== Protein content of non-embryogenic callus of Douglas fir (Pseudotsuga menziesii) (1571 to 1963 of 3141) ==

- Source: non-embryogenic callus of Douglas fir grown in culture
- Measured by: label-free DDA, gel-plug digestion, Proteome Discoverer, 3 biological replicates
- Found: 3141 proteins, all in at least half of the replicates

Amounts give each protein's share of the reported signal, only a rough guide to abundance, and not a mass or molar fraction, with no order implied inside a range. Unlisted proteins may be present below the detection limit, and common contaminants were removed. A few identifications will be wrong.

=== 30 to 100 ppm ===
KRHB1_HUMAN; sucrose synthase 2 (PSME_00000046-RA); 40S ribosomal protein S4-3 (PSME_00000090-RA); DNA replication licensing factor MCM2 (PSME_00000094-RA); probable receptor-like protein kinase At5g15080 (PSME_00000191-RA); sorting nexin 1 isoform X1 (PSME_00000198-RA); xylose isomerase (PSME_00000265-RA); WD repeat-containing protein 43-like (PSME_00000424-RA); mitotic checkpoint protein BUB3.1 (PSME_00000474-RA); COP9 signalosome complex subunit 6a (PSME_00000600-RA); lysosomal alpha-mannosidase-like isoform 1 (PSME_00000627-RA); uroporphyrinogen decarboxylase (PSME_00000783-RA); SAL1 phosphatase-like (PSME_00000817-RA); L-ascorbate oxidase homolog isoform X1 (PSME_00000925-RA); UPF0587 protein C1orf123 (PSME_00000982-RA); topless-related protein 1 isoform X1 (PSME_00001044-RA); putative formamidase C869.04 isoform X4 (PSME_00001217-RA); tryptophan--tRNA ligase, cytoplasmic (PSME_00001420-RA); short-chain dehydrogenase/reductase family protein (PSME_00001425-RA); short-chain type dehydrogenase/reductase-like (PSME_00001426-RA); short-chain type dehydrogenase/reductase (PSME_00001428-RA); signal recognition particle 54 kDa protein 2-like (PSME_00001539-RA); probable phospholipid hydroperoxide glutathione peroxidase (PSME_00001565-RA).
cysteine-type peptidase, putative (PSME_00001669-RA); probable acyl-activating enzyme 1, peroxisomal (PSME_00001699-RA); probable phenylalanine--tRNA ligase alpha subunit isoform X1 (PSME_00001769-RA); probable transaldolase (PSME_00001820-RA); 26S protease regulatory subunit 7 (PSME_00001948-RA); asparagine--tRNA ligase, cytoplasmic 1-like (PSME_00002205-RA); NEDD8-conjugating enzyme Ubc12-like isoform X1 (PSME_00002213-RA); reticuline oxidase (PSME_00002246-RA); expansin-like protein precursor (PSME_00002434-RA); dolichyl-diphosphooligosaccharide--protein glycosyltransferase 48 kDa subunit (PSME_00002442-RA); transcription factor BTF3 homolog 4 (PSME_00002570-RA); 4-hydroxy-tetrahydrodipicolinate synthase, chloroplastic-like (PSME_00002590-RA); dnaJ homolog subfamily B member 4-like (PSME_00002622-RA); FCH domain only protein 1-like (PSME_00002667-RA); 60S ribosomal protein L23a-like (PSME_00002671-RA); ras-related protein Rab7-like (PSME_00002763-RA); protein MSP1-like (PSME_00002806-RA); NADH-ubiquinone oxidoreductase 20.9 kDa subunit (PSME_00003658-RA); galactose oxidase (PSME_00003670-RA); ATP-dependent zinc metalloprotease FTSH 2 (PSME_00003738-RA); sucrose synthase 2 (PSME_00003877-RA); ENOYL-ACP REDUCTASE 1 family protein (PSME_00003915-RA); ABC transporter F family member 3 (PSME_00003973-RA).
translocon-associated protein, beta subunit precursor, putative (PSME_00004120-RA); ferredoxin-dependent glutamate synthase, chloroplastic (PSME_00004227-RA); serine hydroxymethyltransferase 4 isoform X1 (PSME_00004358-RA); glycoside hydrolase family 18 protein (PSME_00004639-RA); GDSL esterase/lipase 2-like (PSME_00004877-RA); protein disulfide isomerase-like 1-5 (PSME_00004957-RA); ultraviolet-B receptor UVR8 (PSME_00005145-RA); ribulose-phosphate 3-epimerase, chloroplastic (PSME_00005255-RA); actin (PSME_00005334-RA); 40S ribosomal protein S3a-like (PSME_00005372-RA); vacuolar protein sorting-associated protein 35B (PSME_00005378-RA); 60S ribosomal protein L17-2 (PSME_00005438-RA); leucine-rich repeat extensin-like protein 5 (PSME_00005462-RA); long chain acyl-CoA synthetase 4 (PSME_00005472-RA); vacuolar protein sorting-associated protein 4B (PSME_00005563-RA); asparagine synthetase (PSME_00005604-RA); alpha,alpha-trehalose-phosphate synthase (PSME_00005764-RA); translocase of chloroplast 34, chloroplastic (PSME_00005834-RA); 60S ribosomal protein L8 (PSME_00005856-RA); serine hydroxymethyltransferase, mitochondrial (PSME_00005952-RA); THUMP domain-containing protein 1 homolog (PSME_00006091-RA); 4-coumarate--CoA ligase-like 7 (PSME_00006219-RA); glucose-1-phosphate adenylyltransferase large subunit 1 (PSME_00006238-RA).
65-kDa microtubule-associated protein 1 (PSME_00006455-RA); ran-binding protein 10 isoform X1 (PSME_00006539-RA); aldehyde dehydrogenase family 3 member H1 (PSME_00006614-RA); acyl-coenzyme A oxidase 4, peroxisomal (PSME_00006706-RA); U2 small nuclear ribonucleoprotein B'' (PSME_00006796-RA); translation elongation factor G, putative (PSME_00006930-RA); probable phosphomevalonate kinase (PSME_00007088-RA); embryonic protein DC-8-like (PSME_00007238-RA); vacuolar protein sorting-associated protein 2 homolog 1 (PSME_00007299-RA); glycine-rich protein DOT1 (PSME_00007364-RA); 14 kDa zinc-binding protein (PSME_00007411-RA); polygalacturonase QRT3 isoform X1 (PSME_00007472-RA); bifunctional epoxide hydrolase 2 (PSME_00007495-RA); ADP-glucose pyrophosphorylase family protein (PSME_00007503-RA); PSME_00007605-RA; THO complex subunit 4D (PSME_00007870-RA); presequence protease 2, chloroplastic/mitochondrial-like isoform X2 (PSME_00007928-RA); LOW QUALITY PROTEIN: presequence protease 1, chloroplastic/mitochondrial-like, partial (PSME_00007931-RA); coatomer subunit beta-1 (PSME_00008063-RA); protein WEAK CHLOROPLAST MOVEMENT UNDER BLUE LIGHT 1 (PSME_00008131-RA); Long chain acyl-CoA synthetase 7 (PSME_00008156-RA); E3 ubiquitin-protein ligase RGLG2 (PSME_00008345-RA); protein SLOW GREEN 1, chloroplastic (PSME_00008439-RA).
ubiquitin-conjugating enzyme E2 variant 1D-like (PSME_00008449-RA); glucosidase 2 subunit beta isoform X1 (PSME_00008600-RA); uninformative (PSME_00008919-RA); protein phosphatase 2A catalytic subunit (PSME_00008961-RA); dynamin-related protein 3A (PSME_00009106-RA); dynamin-related protein 3A (PSME_00009107-RA); dynamin-related protein 3A (PSME_00009108-RA); heparanase-like protein 3 isoform X1 (PSME_00009115-RA); farnesylcysteine lyase (PSME_00009195-RA); endoplasmic reticulum-Golgi intermediate compartment protein 3 (PSME_00009207-RA); mannan endo-1,4-beta-mannosidase 6 (PSME_00009478-RA); general transcriptional corepressor ssn6 isoform X1 (PSME_00009529-RA); RNA-binding protein 8A (PSME_00009697-RA); tropinone reductase homolog (PSME_00010081-RA); cathepsin B-like (PSME_00010507-RA); nardilysin (PSME_00010581-RA); zinc-binding alcohol dehydrogenase domain-containing protein 2 (PSME_00010583-RA); Nuclear transport factor 2 family protein, putative (PSME_00010666-RA); probable prolyl 4-hydroxylase 4 (PSME_00010876-RA); heat shock protein 70 (PSME_00010930-RA); enhancer of mRNA-decapping protein 4 (PSME_00010984-RA); pleckstrin homology domain-containing family A member 8-like (PSME_00011074-RA); 60S ribosomal protein L7a (PSME_00011086-RA).
dnaJ homolog 1, mitochondrial-like (PSME_00011218-RA); 60S acidic ribosomal protein P1-like isoform X1 (PSME_00011424-RA); putative clathrin assembly protein At5g35200 (PSME_00011670-RA); cation diffusion facilitator family transporter (PSME_00011762-RA); FAD synthase (PSME_00011871-RA); dicarboxylate transporter 1, chloroplastic-like (PSME_00012047-RA); U-box domain-containing protein 72-like (PSME_00012180-RA); SH3 domain-containing protein isoform 3 (PSME_00012232-RA); PSME_00012354-RA; laccase-13 (PSME_00012649-RA); COP9 signalosome complex subunit 1 (PSME_00012888-RA); PSME_00013004-RA; probable inactive serine/threonine-protein kinase scy1 (PSME_00013198-RA); heterogeneous nuclear ribonucleoprotein Q isoform X2 (PSME_00013250-RA); glutathione synthetase, chloroplastic (PSME_00013274-RA); translation initiation factor IF-2, chloroplastic isoform X1 (PSME_00013306-RA); threonine--tRNA ligase, mitochondrial (PSME_00013355-RA); endoglucanase 3-like isoform X1 (PSME_00013360-RA); 4-alpha-glucanotransferase DPE2 isoform X2 (PSME_00013554-RA); oxysterol-binding protein-related protein 3A (PSME_00013697-RA); Aspartic proteinase Asp1 precursor, putative (PSME_00013966-RA); ATP synthase CF1 alpha subunit (chloroplast) (chloroplast) (PSME_00014088-RA); GDSL esterase/lipase At4g01130 isoform X1 (PSME_00014255-RA).
alpha-dioxygenase 1-like (PSME_00014323-RA); transcription factor BTF3 homolog 4-like isoform X2 (PSME_00014555-RA); protein HOTHEAD-like isoform X2 (PSME_00014570-RA); serine/threonine-protein phosphatase 5 (PSME_00014571-RA); auxin-repressed 12.5 kDa protein isoform X1 (PSME_00014574-RA); thioredoxin O1, mitochondrial-like isoform X1 (PSME_00014878-RA); NAD(P)-binding Rossmann-fold superfamily protein isoform 2, partial (PSME_00014992-RA); villin-3 (PSME_00015001-RA); beta-glucosidase 12-like isoform X2 (PSME_00015091-RA); L-arabinokinase (PSME_00015277-RA); coatomer subunit beta'-2 (PSME_00015327-RA); GDSL esterase/lipase At1g74460 (PSME_00015383-RA); peptidyl-prolyl cis-trans isomerase CYP22 (PSME_00015876-RA); chaperone protein ClpB1 (PSME_00016260-RA); 40S ribosomal protein S19-3 (PSME_00016306-RA); pantothenate kinase 2 isoform X1 (PSME_00016590-RA); nascent polypeptide-associated complex subunit alpha-like protein 1 (PSME_00016651-RA); ran-binding protein 1 homolog b (PSME_00016703-RA); probable nucleoredoxin 2 isoform X1 (PSME_00016833-RA); 40S ribosomal protein S3a-like (PSME_00016881-RA); LOW QUALITY PROTEIN: probable calcium-binding protein CML49 (PSME_00016954-RA); Non-specific phospholipase C6 (PSME_00017025-RA); PSME_00017103-RA.
ureidoglycolate hydrolase, putative (PSME_00017396-RA); serine--glyoxylate aminotransferase (PSME_00017665-RA); serine racemase (PSME_00017673-RA); serine hydroxymethyltransferase 4-like (PSME_00017716-RA); 40S ribosomal protein S23 (PSME_00017761-RA); Expansin A1, ALPHA 1.2,EXPA1 (PSME_00017836-RA); subtilisin-like protease (PSME_00017871-RA); acyl-CoA-binding domain-containing protein 4-like isoform X3 (PSME_00017914-RA); la-related protein 6B isoform X2 (PSME_00018126-RA); 4-hydroxy-tetrahydrodipicolinate synthase, chloroplastic-like (PSME_00018127-RA); pyruvate dehydrogenase (acetyl-transferring) kinase, mitochondrial (PSME_00018188-RA); alpha-galactosidase (PSME_00018336-RA); NtPRp27-like protein precursor (PSME_00018462-RA); Chain A family protein (PSME_00018524-RA); peroxisomal (S)-2-hydroxy-acid oxidase GLO1-like (PSME_00018735-RA); methionine aminopeptidase 2B-like (PSME_00019001-RA); ubiquitin carboxyl-terminal hydrolase isozyme L3 isoform X1 (PSME_00019362-RA); 33 kDa ribonucleoprotein, chloroplastic (PSME_00019422-RA); protein WEAK CHLOROPLAST MOVEMENT UNDER BLUE LIGHT 1-like (PSME_00019474-RA); 26S proteasome non-ATPase regulatory subunit 5 (PSME_00019628-RA); guanine nucleotide-binding protein subunit beta-2 (PSME_00019641-RA); BSD domain-containing protein, putative isoform 1 (PSME_00019645-RA); UF642 l-GalL-responsive protein 1 (PSME_00019732-RA).
protein TOC75-3, chloroplastic-like (PSME_00019784-RA); lipase-like PAD4 (PSME_00019854-RA); dynamin-related protein 5A (PSME_00020105-RA); 6-phosphogluconate dehydrogenase, decarboxylating 1, chloroplastic-like isoform X3 (PSME_00020215-RA); uridine kinase-like protein 1, chloroplastic isoform X2 (PSME_00020289-RA); phenazine biosynthesis-like domain-containing protein 2 isoform X2 (PSME_00020553-RA); fasciclin-like arabinogalactan protein 4 (PSME_00020574-RA); calcium-binding and coiled-coil domain-containing protein 1 isoform X2 (PSME_00020768-RA); Sar1-family small GTPase (PSME_00020858-RA); linoleate 9S-lipoxygenase 5, chloroplastic-like (PSME_00020895-RA); probable cytosolic iron-sulfur protein assembly protein CIAO1 homolog isoform X2 (PSME_00020924-RA); PSME_00021393-RA; 17.1 kDa class II heat shock protein (PSME_00021602-RA); ubiquitin fusion degradation protein 1 homolog (PSME_00021791-RA); phenylalanine ammonia-lyase-like (PSME_00022344-RA); patatin-like protein 2 isoform X2 (PSME_00022450-RA); apoptotic chromatin condensation inducer in the nucleus isoform X1 (PSME_00022541-RA); 4-coumarate--CoA ligase-like 1 (PSME_00022570-RA); probable glutathione S-transferase parC (PSME_00022590-RA); bifunctional aspartate aminotransferase and glutamate/aspartate-prephenate aminotransferase-like (PSME_00022726-RA); neutral ceramidase-like isoform X3 (PSME_00022836-RA); Binding isoform 1 (PSME_00022884-RA); nuclear pore membrane glycoprotein 210 (PSME_00023010-RA).
homoserine kinase (PSME_00023958-RA); PSME_00024073-RA; flavoprotein (PSME_00024107-RA); coatomer subunit alpha-1 (PSME_00024193-RA); mitogen-activated protein kinase kinase 6 (PSME_00024376-RA); FRIGIDA-like protein 3 (PSME_00024969-RA); leucine--tRNA ligase, cytoplasmic (PSME_00025010-RA); S-adenosylmethionine synthase 1 (PSME_00025101-RA); S-adenosylmethionine synthase 1 (PSME_00025102-RA); ankyrin repeat domain-containing protein 2 (PSME_00025265-RA); probable LRR receptor-like serine/threonine-protein kinase At1g56130 (PSME_00025431-RA); CTP synthase-like isoform X1 (PSME_00025818-RA); far upstream element-binding protein 1-like (PSME_00025892-RA); glucose-6-phosphate/phosphate translocator 2, chloroplastic-like (PSME_00025936-RA); carboxypeptidase Y-like (PSME_00026021-RA); not_annotated (PSME_00026049-RA); Uncharacterized protein TCM_006340 (PSME_00026338-RA); Alpha-amylase isozyme 2A (PSME_00026488-RA); bifunctional monothiol glutaredoxin-S16, chloroplastic (PSME_00026888-RA); pyruvate kinase isozyme A, chloroplastic (PSME_00026942-RA); stromal cell-derived factor 2-like protein (PSME_00027052-RA); double-stranded RNA-binding protein 1-like (PSME_00027085-RA); heterogeneous nuclear ribonucleoprotein A1, A2/B1 homolog (PSME_00027179-RA).
stem-specific protein TSJT1-like (PSME_00027493-RA); AAA-type ATPase family protein (PSME_00027658-RA); eukaryotic translation initiation factor 2 subunit beta isoform X1 (PSME_00027711-RA); dihydroorotase, mitochondrial-like isoform X1 (PSME_00027753-RA); syntaxin-132 (PSME_00027789-RA); 3-dehydroquinate synthase, chloroplastic-like (PSME_00027808-RA); amidase 1-like isoform X1 (PSME_00027843-RA); arogenate dehydratase/prephenate dehydratase 1, chloroplastic-like isoform X5 (PSME_00027914-RA); beta-glucosidase 12-like (PSME_00028022-RA); probable serine/threonine-protein kinase At4g35230 (PSME_00028690-RA); peroxisomal (S)-2-hydroxy-acid oxidase GLO4-like (PSME_00028970-RA); probable aldo-keto reductase 4 (PSME_00029388-RA); tyrosyl-DNA phosphodiesterase 2-like isoformX1 (PSME_00029523-RA); folic acid synthesis protein fol1-like isoform X3 (PSME_00029555-RA); scopoletin glucosyltransferase (PSME_00029973-RA); methyl-CpG-binding domain-containing protein 5 isoform X3 (PSME_00030196-RA); protein notum homolog isoform X1 (PSME_00030323-RA); probable glutamyl endopeptidase, chloroplastic isoform X3 (PSME_00030482-RA); Chain A family protein (PSME_00030720-RA); D-isomer specific 2-hydroxyacid dehydrogenase family protein isoform 2 (PSME_00030740-RA); peptide-N4-(N-acetyl-beta-glucosaminyl)asparagine amidase A-like isoform X3 (PSME_00030823-RA); Cellulase protein (PSME_00030936-RA); UDP-glucuronic acid decarboxylase 2-like (PSME_00031028-RA).
MA3 domain-containing protein isoform 1 (PSME_00031103-RA); Phosphosulfolactate synthase (PSME_00031220-RA); alkaline/neutral invertase CINV2 (PSME_00031238-RA); alpha-1,4-glucan-protein synthase (PSME_00031331-RA); T-complex protein 1 subunit beta (PSME_00031492-RA); target of Myb protein 1 (PSME_00031582-RA); transcription factor BTF3 homolog 4-like isoform X1 (PSME_00031690-RA); surfeit locus protein 1 (PSME_00031972-RA); catalase-3 (PSME_00032197-RA); Fatty acid amide hydrolase (PSME_00032714-RA); 1-aminocyclopropane-1-carboxylate oxidase (PSME_00032751-RA); hexokinase-1-like (PSME_00032843-RA); bifunctional riboflavin kinase/FMN phosphatase (PSME_00032882-RA); putative quinone-oxidoreductase homolog, chloroplastic (PSME_00032976-RA); serine carboxypeptidase-like 27 (PSME_00032984-RA); phosphoinositide phospholipase C 2 (PSME_00033129-RA); pumilio homolog 1 (PSME_00033160-RA); serine carboxypeptidase-like 45 (PSME_00033213-RA); small nuclear ribonucleoprotein E isoform X1 (PSME_00033648-RA); mitochondrial import receptor subunit TOM9-2-like (PSME_00033691-RA); clavaminate synthase-like protein At3g21360 (PSME_00033802-RA); uridine kinase-like protein 1, chloroplastic (PSME_00033844-RA); cell division cycle protein 48 homolog (PSME_00033862-RA).
TIM-barrel signal transduction protein isoform 2 (PSME_00033888-RA); thiamine biosynthetic bifunctional enzyme TH1, chloroplastic isoform X2 (PSME_00034024-RA); omega-hydroxypalmitate O-feruloyl transferase-like isoform X2 (PSME_00034056-RA); nodal modulator 3 (PSME_00034116-RA); replication factor C subunit 2 isoform X2 (PSME_00034134-RA); inositol-3-phosphate synthase isoform X1 (PSME_00034436-RA); uracil phosphoribosyltransferase (PSME_00034437-RA); aldehyde dehydrogenase family 2 member C4 (PSME_00034672-RA); protein phosphatase methylesterase 1 isoform X2 (PSME_00034752-RA); protein TRIGALACTOSYLDIACYLGLYCEROL 2, chloroplastic-like isoform X1 (PSME_00034936-RA); probable protein kinase At2g41970 (PSME_00034982-RA); probable protein kinase At2g41970 (PSME_00034983-RA); zinc finger CCCH domain-containing protein 14-like (PSME_00034990-RA); GPN-loop GTPase 1 homolog isoform X2 (PSME_00035192-RA); mannose-6-phosphate isomerase 1-like (PSME_00035247-RA); subtilisin-like protease (PSME_00035325-RA); multiple organellar RNA editing factor 2, chloroplastic-like (PSME_00035355-RA); 60S ribosomal protein L38 (PSME_00035421-RA); EH domain-containing protein 1-like isoform X2 (PSME_00035525-RA); peroxisomal membrane protein PEX14-like isoform X3 (PSME_00035569-RA); LOW QUALITY PROTEIN: nudix hydrolase 3 (PSME_00035587-RA); PTI1-like tyrosine-protein kinase 1 isoform X1 (PSME_00035590-RA); ras-related protein Rab11C (PSME_00035998-RA).
DNA-directed RNA polymerases II and V subunit 8A-like (PSME_00036384-RA); peroxidase 72-like (PSME_00036835-RA); programmed cell death protein 4 (PSME_00037181-RA); PSME_00037516-RA; Carbonic anhydrase 2, CA2 isoform 1 (PSME_00037903-RA); serine/threonine-protein kinase SRK2E isoform X2 (PSME_00037989-RA); serine/threonine-protein phosphatase 5, partial (PSME_00038222-RA); PLASMODESMATA CALLOSE-BINDING PROTEIN 4 (PSME_00038382-RA); ribosomal L1 domain-containing protein 1 isoform X1 (PSME_00038632-RA); TOM1-like protein 2 (PSME_00038635-RA); ATP-dependent zinc metalloprotease FTSH 10, mitochondrial-like (PSME_00038780-RA); pyrophosphate-energized vacuolar membrane proton pump-like (PSME_00038982-RA); lipase-like PAD4 (PSME_00039391-RA); putative clathrin assembly protein At2g25430 (PSME_00039551-RA); mannan endo-1,4-beta-mannosidase 7 (PSME_00039725-RA); 40S ribosomal protein S3-3-like (PSME_00040312-RA); LOW QUALITY PROTEIN: probable phosphomutase PMU1 (PSME_00040697-RA); PSME_00040714-RA; 60S ribosomal protein L7-2 (PSME_00040767-RA); clavaminate synthase-like protein At3g21360 (PSME_00041041-RA); not_annotated (PSME_00041249-RA); glyoxylate/succinic semialdehyde reductase 2, chloroplastic (PSME_00041350-RA); proton pump-interactor 1 (PSME_00042086-RA).
ras-related protein RABH1e-like (PSME_00042189-RA); syntaxin-52 (PSME_00042446-RA); Mechanosensitive ion channel protein isoform 3 (PSME_00042490-RA); ras-related protein RABC1 (PSME_00042573-RA); 2-alkenal reductase (NADP(+)-dependent)-like (PSME_00042587-RA); putative 3,4-dihydroxy-2-butanone kinase (PSME_00042848-RA); ankyrin repeat and SAM domain-containing protein 6 isoform X1 (PSME_00042998-RA); isoflavone reductase-like protein (PSME_00043024-RA); probable polyamine oxidase 5 (PSME_00043255-RA); protein PMR5 (PSME_00043263-RA); glucose-6-phosphate 1-dehydrogenase, chloroplastic-like isoform X2 (PSME_00043465-RA); Quinone reductase family protein (PSME_00044559-RA); ran-binding protein 10-like isoform X2 (PSME_00044683-RA); persulfide dioxygenase ETHE1 homolog, mitochondrial isoform X3 (PSME_00044729-RA); 1-aminocyclopropane-1-carboxylate oxidase 5 (PSME_00044853-RA); L-ascorbate oxidase (PSME_00044990-RA); GDSL esterase/lipase At3g26430-like (PSME_00045229-RA); protein CYPRO4 (PSME_00045315-RA); not_annotated (PSME_00045455-RA); epoxide hydrolase 4-like isoform X2 (PSME_00045999-RA); anthocyanidin reductase (PSME_00046128-RA); 2-oxoglutarate-iron(II)-dependent oxygenase (PSME_00046448-RA); 12-oxophytodienoate reductase 7 (PSME_00046623-RA).
CAAX prenyl protease 1 homolog (PSME_00047035-RA); not_annotated (PSME_00047154-RA); cell division cycle protein 48 homolog (PSME_00047213-RA); Putative arsenical pump-driving ATPase (PSME_00047374-RA); aminoacyl tRNA synthase complex-interacting multifunctional protein 1 (PSME_00047444-RA); 14-3-3 protein 4 (PSME_00047487-RA); Momilactone A synthase (PSME_00047761-RA); 40S ribosomal protein S25, putative (PSME_00047810-RA); plastocyanin-like domain protein (PSME_00047859-RA); putative phosphatidylglycerol/phosphatidylinositol transfer protein DDB_G0282179 (PSME_00047875-RA); cytochrome P450 71A1-like (PSME_00048240-RA); peroxidase 12 (PSME_00048508-RA); peroxidase 17-like (PSME_00048542-RA); putative methyltransferase DDB_G0268948 (PSME_00048747-RA); cleavage and polyadenylation specificity factor subunit 3-I isoform X2 (PSME_00048919-RA); peroxidase 5-like (PSME_00048971-RA); actin (PSME_00049737-RA); small heat shock protein, chloroplastic-like (PSME_00050078-RA); translocase of chloroplast 34, chloroplastic (PSME_00050333-RA); Chain A family protein (PSME_00050349-RA); dnaJ homolog subfamily B member 4 (PSME_00050400-RA); small ubiquitin-related modifier 1 (PSME_00050444-RA); wall-associated receptor kinase-like 10 (PSME_00050554-RA).
profilin-2 (PSME_00050777-RA); PSME_00051096-RA; trehalose phosphate synthase (PSME_00051561-RA); oxidoreductase family protein (PSME_00051718-RA); IAA-amino acid hydrolase ILR1-like 6 (PSME_00051936-RA); truncated FRIGIDA-like protein 1 (PSME_00052009-RA); protein mago nashi homolog (PSME_00052104-RA); ADR12-2 family protein (PSME_00052448-RA); methyl-CpG-binding domain-containing protein 11-like (PSME_00052601-RA); cysteine-rich receptor-like protein kinase 10 (PSME_00052770-RA); 2-methylene-furan-3-one reductase-like (PSME_00052788-RA); EH domain-containing protein 1-like (PSME_00052884-RA); mitochondrial import receptor subunit TOM20-like (PSME_00052990-RA); caldesmon-like isoform X2 (PSME_00053212-RA); DNA-binding family protein (PSME_00053272-RA); proline-, glutamic acid- and leucine-rich protein 1-like (PSME_00054456-RA); glutathione S-transferase U17 (PSME_00054486-RA); probable inactive receptor kinase At1g48480 (PSME_00054694-RA); probable receptor protein kinase TMK1 (PSME_00054912-RA); heat shock 22 kDa protein, mitochondrial isoform X1 (PSME_00055141-RA); fruit protein pKIWI501-like (PSME_00055424-RA); fibrous sheath CABYR-binding protein-like isoform X2 (PSME_00055512-RA); leucine-rich repeat extensin-like protein 4 (PSME_00055770-RA).
UDP-glycosyltransferase 73D1-like (PSME_00056562-RA); ribosomal L1 domain-containing protein 1 isoform X1 (PSME_00056819-RA).